**Myosin light chain kinase, smooth muscle (MYLK) in Felis catus**

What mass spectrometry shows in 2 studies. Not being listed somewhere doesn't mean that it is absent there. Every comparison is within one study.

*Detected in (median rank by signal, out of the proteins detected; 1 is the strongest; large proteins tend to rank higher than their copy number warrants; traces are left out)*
renal cortex; no. 260 of 2600 (1 study)
renal medulla; no. 250 of 2400 (1 study)
connective tissue; no. 250 of 1800 (1 study)